BT_2521 (RNA polymerase sigma-54), Bacteroides thetaiotaomicron

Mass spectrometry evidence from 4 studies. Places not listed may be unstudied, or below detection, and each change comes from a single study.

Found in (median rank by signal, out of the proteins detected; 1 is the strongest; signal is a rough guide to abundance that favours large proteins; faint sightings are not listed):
cultured cells (Bacteroides thetaiotaomicron with Agathobacter rectalis)	no. 810 of 2000 (1 study)
cultured cells	no. 880 of 1900 (4 studies, 820 to 1300)

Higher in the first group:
BT1221 (G6PDH) deletion vs wild type — whole cells of Bacteroides thetaiotaomicron VPI-5482 — 1.5× (n=6)